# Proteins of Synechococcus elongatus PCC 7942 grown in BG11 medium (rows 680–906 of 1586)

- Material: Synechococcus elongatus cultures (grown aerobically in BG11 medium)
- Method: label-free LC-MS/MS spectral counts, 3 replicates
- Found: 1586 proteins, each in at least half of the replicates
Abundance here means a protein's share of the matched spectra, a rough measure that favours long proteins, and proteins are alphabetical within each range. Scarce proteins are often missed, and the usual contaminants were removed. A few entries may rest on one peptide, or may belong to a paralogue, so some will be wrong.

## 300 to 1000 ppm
3-dehydroquinate synthase (aroB); ATP synthase epsilon chain (atpC); CheY (cheY); Circadian input-output histidine kinase CikA (cikA); Bicarbonate transport system permease protein CmpB (cmpB); Chromophore lyase CpcS/CpeS (cpcS); Bifunctional protein FolD (folD); Glycerol-3-phosphate dehydrogenase [NAD(P)+] (gpsA); 1-(5-phosphoribosyl)-5-[(5-phosphoribosylamino)methylideneamino] imidazole-4-carboxamide isomerase (hisA); Iron stress-induced chlorophyll-binding protein (isiA); 4-hydroxy-3-methylbut-2-enyl diphosphate reductase (ispH); Circadian clock oscillator protein KaiB (kaiB); Elongation factor 4 (lepA); DNA ligase (ligA); Peptide methionine sulfoxide reductase MsrA (msrA); Methylthioribose-1-phosphate isomerase (mtnA); Enolase-phosphatase E1 (mtnC); NAD(P)H-quinone oxidoreductase subunit M (ndhM); NAD(P)H-quinone oxidoreductase subunit O (ndhO); Transcriptional repressor NrdR (nrdR); Nitrate/nitrite binding protein NrtA (nrtA); Nitrate import ATP-binding protein NrtD (nrtD); Photosystem I reaction center subunit XI (psaL); Photosystem II protein D1 1 (psbA1/psbA2); Phosphoribosylformylglycinamidine synthase subunit PurQ (purQ); Orotidine 5'-phosphate decarboxylase (pyrF); Bifunctional protein PyrR (pyrR).
S-adenosylmethionine:tRNA ribosyltransferase-isomerase (queA); Ribosome-binding factor A (rbfA); Large ribosomal subunit protein bL17 (rplQ); Large ribosomal subunit protein uL29 (rpmC); Small ribosomal subunit protein uS15 (rpsO); Small ribosomal subunit protein uS17 (rpsQ); Protein translocase subunit SecD (secD); Probable glycosyltransferase (SEE0026); Chromosome partition protein Smc (smc); CDP-glucose 4,6-dehydratase (Synpcc7942_0061); Type 2 NADH dehydrogenase (Synpcc7942_0101); NH(3)-dependent NAD(+) synthetase (Synpcc7942_0105); Methyltransferase domain-containing protein (Synpcc7942_0163); 3'-Phosphoadenosine 5'-phosphosulfate (PAPS) 3'-phosphatase-like (Synpcc7942_0173); Cytidyltransferase-related (Synpcc7942_0205); Probable cell division inhibitor MinD (Synpcc7942_0220); Phosphopantothenoylcysteine decarboxylase / Phosphopantothenate-cysteine ligase (Synpcc7942_0292); Uncharacterized protein (Synpcc7942_0293); Beta-N-acetylhexosaminidase (Synpcc7942_0354); Processing protease (Synpcc7942_0375); Anthranilate synthase, component II (Synpcc7942_0400); Methyltransferase type 11 domain-containing protein (Synpcc7942_0496); Nucleoside-diphosphate-sugar epimerases-like (Synpcc7942_0501); ATPase (Synpcc7942_0564); Cytosine deaminase (Synpcc7942_0568); DUF3598 domain-containing protein (Synpcc7942_0574); Succinate dehydrogenase subunit A (Synpcc7942_0641).
Uncharacterized protein (Synpcc7942_0652); Arogenate dehydrogenase (NADP) (Synpcc7942_0660); 3'-5' exonuclease (Synpcc7942_0678); VCBS repeat-containing protein (Synpcc7942_0769); HD/PDEase domain-containing protein (Synpcc7942_0831); MSMEG_0572 family nitrogen starvation response protein (Synpcc7942_0840); Putative glucose-6-phosphate 1-epimerase (Synpcc7942_0846); DUF4062 domain-containing protein (Synpcc7942_0873); Site-determining protein (Synpcc7942_0896); Haloalkane dehalogenase (Synpcc7942_0901); Lipid-A-disaccharide synthase (Synpcc7942_0932); Metallo-beta-lactamase domain-containing protein (Synpcc7942_0937); ATPase (Synpcc7942_0960); Ammonium transporter protein Amt1-like (Synpcc7942_0965); CheW protein (Synpcc7942_1016); DUF1350 domain-containing protein (Synpcc7942_1022); Type I restriction-modification (Synpcc7942_1060); Uncharacterized protein (Synpcc7942_1091); Serine/threonine protein kinase (Synpcc7942_1121); Protein serine/threonine phosphatase (Synpcc7942_1130); Glutaredoxin (Synpcc7942_1145); dTDP-glucose 46-dehydratase (Synpcc7942_1149); Processing protease (Synpcc7942_1226); Peptidase M48 domain-containing protein (Synpcc7942_1260); Uncharacterized protein (Synpcc7942_1267); Magnesium transporter MgtE (Synpcc7942_1269); Glycosyl transferase family 8 (Synpcc7942_1271).
Bifunctional NAD(P)H-hydrate repair enzyme (Synpcc7942_1273); Uncharacterized protein (Synpcc7942_1321); Replicative DNA helicase (Synpcc7942_1325); ATPase (Synpcc7942_1381); DUF306 domain-containing protein (Synpcc7942_1384); Uncharacterized protein (Synpcc7942_1385); DZANK-type domain-containing protein (Synpcc7942_1402); ATPase (Synpcc7942_1414); Sodium-dependent bicarbonate transporter (Synpcc7942_1475); DUF2854 domain-containing protein (Synpcc7942_1497); ADP-ribosylglycohydrolase-like (Synpcc7942_1562); YdbS-like PH domain-containing protein (Synpcc7942_1616); Inner membrane protein-like (Synpcc7942_1617); Uncharacterized AAA domain-containing protein ycf46 (Synpcc7942_1620); Phosphorylase kinase alpha subunit (Synpcc7942_1650); Thioredoxin domain-containing protein (Synpcc7942_1730); Uncharacterized protein (Synpcc7942_1776); Ycf51-like protein (Synpcc7942_1786); Histidine kinase (Synpcc7942_1816); Cobalt-factor II C20-methyltransferase / precorrin-2 C20-methyltransferase (Synpcc7942_1853); 3-hydroxyacid dehydrogenase (Synpcc7942_1857); Uncharacterized protein (Synpcc7942_1875); Probable peptidase (Synpcc7942_1925); Penicillin-binding protein 1A (Synpcc7942_2000); Anti-sigma K factor RskA C-terminal domain-containing protein (Synpcc7942_2005); Uncharacterized protein (Synpcc7942_2039); Phosphoglycerate mutase (Synpcc7942_2078).
dTDP-4-dehydrorhamnose 3,5-epimerase (Synpcc7942_2098); dTDP-glucose 4,6-dehydratase (Synpcc7942_2100); DUF1816 domain-containing protein (Synpcc7942_2118); Anti-sigma factor antagonist (Synpcc7942_2121); Probable glutathione S-transferase (Synpcc7942_2139); Penicillin V acylase. Cysteine peptidase. MEROPS family C59 (Synpcc7942_2150); Multidrug resistance protein MdtA-like alpha-helical hairpin domain-containing protein (Synpcc7942_2152); Uncharacterized protein (Synpcc7942_2260); KpsF/GutQ family protein (Synpcc7942_2291); HAD-superfamily subfamily IA (Synpcc7942_2346); Putative nickel insertion protein (Synpcc7942_2351); Peptidyl-prolyl cis-trans isomerase (Synpcc7942_2354); Glycosyl hydrolase-like 10 domain-containing protein (Synpcc7942_2357); Trans-hexaprenyltranstransferase (Synpcc7942_2362); Acyl-[acyl-carrier-protein]--UDP-N-acetylglucosamine O-acyltransferase (Synpcc7942_2371); Acetolactate synthase, small subunit (Synpcc7942_2434); Photosystem I assembly BtpA (Synpcc7942_2513); 3-isopropylmalate dehydratase (Synpcc7942_2548); Exonuclease SbcC (Synpcc7942_2563); Myo-inositol-1(Or 4)-monophosphatase (Synpcc7942_2582); L-dopachrome isomerase (Synpcc7942_2599); Exodeoxyribonuclease III (Synpcc7942_2607); Thiamine-phosphate synthase (thiE); Thiazole synthase (thiG); Homoserine kinase (thrB); Thymidylate kinase (tmk); Exodeoxyribonuclease 7 large subunit (xseA).

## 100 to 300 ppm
Acetate kinase (ackA); Shikimate dehydrogenase (NADP(+)) (aroE); ATP-dependent dethiobiotin synthetase BioD (bioD); Carboxysome shell protein CcmK3 (ccmK3); Phycocyanobilin lyase subunit alpha (cpcE); FIST C-domain domain-containing protein (dc11); Deoxyribose-phosphate aldolase (deoC); GTPase Der (der).
Chromosomal replication initiator protein DnaA (dnaA); D-alanyl-D-alanine dipeptidase (dpdX); GDP-L-fucose synthase (fcl); Ferric uptake regulation protein (fur); Glycine cleavage system H protein (gcvH); ATP phosphoribosyltransferase (hisG); 4-diphosphocytidyl-2-C-methyl-D-erythritol kinase (ispE); Circadian clock oscillator protein KaiA (kaiA).
Potassium-transporting ATPase ATP-binding subunit (kdpB); UDP-3-O-acylglucosamine N-acyltransferase (lpxD); Methionine aminopeptidase (map); Molybdopterin molybdenumtransferase (moeA); NAD kinase (nadK); Response regulator NblR (nblR); Global nitrogen regulator (ntcA); ORF1 (ORF1).
Bifunctional pantoate ligase/cytidylate kinase (panC/cmk); Phycocyanobilin:ferredoxin oxidoreductase (pcyA); Cytochrome f (petA); Cytochrome b6 (petB); Ribosomal protein uS12 methylthiotransferase RimO (rimO); Uncharacterized protein (SEA0040); Protein translocase subunit SecY (secY); Membrane protein of uknown function UCP014873 (Synpcc7942_0096).
DUF3084 domain-containing protein (Synpcc7942_0128); Riboflavin biosynthesis protein RibD (Synpcc7942_0203); Glucokinase (Synpcc7942_0221); Pentapeptide repeat (Synpcc7942_0313); Laccase domain protein (Synpcc7942_0346); Probable membrane-bound lytic transglycosylase A (Synpcc7942_0392); Zn-dependent hydrolase (Synpcc7942_0399); C-terminal processing peptidase-2. Serine peptidase. MEROPS family S41A (Synpcc7942_0516).
Exonuclease RecJ (Synpcc7942_0517); Ester cyclase (Synpcc7942_0524); YCII-related domain-containing protein (Synpcc7942_0544); Citrate synthase (Synpcc7942_0612); Creatininase (Synpcc7942_0665); Precorrin decarbocylase (Synpcc7942_0706); Restriction endonuclease type IV Mrr domain-containing protein (Synpcc7942_0760); Heat shock protein DnaJ-like (Synpcc7942_0812).
Uncharacterized protein (Synpcc7942_0955); HAD-superfamily hydrolase subfamily IA, variant 3 (Synpcc7942_1005); DUF561 domain-containing protein (Synpcc7942_1137); BioF2-like acetyltransferase domain-containing protein (Synpcc7942_1187); Trk system potassium uptake protein TrkA (Synpcc7942_1265); Uncharacterized protein (Synpcc7942_1364); Probable amidotransferase (Synpcc7942_1536); Uncharacterized protein (Synpcc7942_1551).
Putative modulator of DNA gyrase (Synpcc7942_1589); Aldehyde decarbonylase (Synpcc7942_1593); Phenazine biosynthesis PhzC/PhzF protein (Synpcc7942_1598); Probable porin major outer membrane protein (Synpcc7942_1607); Carotene isomerase (Synpcc7942_1723); DUF1257 domain-containing protein (Synpcc7942_1750); Protein kinase domain-containing protein (Synpcc7942_1778); Uncharacterized protein (Synpcc7942_1827).
Cyanobacterial aminoacyl-tRNA synthetase CAAD domain-containing protein (Synpcc7942_1832); Pentapeptide repeat (Synpcc7942_1840); Diguanylate cyclase/phosphodiesterase with PAS/PAC sensor(S) (Synpcc7942_1859); Periplasmic binding protein of ABC transporter for natural amino acids (Synpcc7942_1861); MoxR protein-like (Synpcc7942_1879); L-aspartate oxidase (Synpcc7942_1881); Hemolysin secretion protein-like (Synpcc7942_1904); 3-octaprenyl-4-hydroxybenzoate carboxy-lyase (Synpcc7942_1910).
Signal peptide peptidase A. Serine peptidase. MEROPS family S49 (Synpcc7942_1916); Lipopolysaccharide assembly protein A domain-containing protein (Synpcc7942_1975); Processing protease (Synpcc7942_1986); Cytochrome b6-f complex subunit PetP (Synpcc7942_2086); Thioredoxin domain 2 (Synpcc7942_2089); C-type lysozyme inhibitor domain-containing protein (Synpcc7942_2095); Xylose repressor (Synpcc7942_2111); Uncharacterized protein Synpcc7942_2126 (Synpcc7942_2126).
ATPase (Synpcc7942_2148); DUF3252 domain-containing protein (Synpcc7942_2257); Uncharacterized protein (Synpcc7942_2262); Dihydropteroate synthase (Synpcc7942_2303); Phasin family protein (Synpcc7942_2355); Chaperon-like protein for quinone binding in photosystem II (Synpcc7942_2425); Agmatine deiminase (Synpcc7942_2461); Uncharacterized protein (Synpcc7942_2507).
Phage SPO1 DNA polymerase-related protein (Synpcc7942_2543); DUF3386 domain-containing protein (Synpcc7942_2583); Probable oxidoreductase (Synpcc7942_2596); Indole-3-glycerol phosphate synthase (trpC).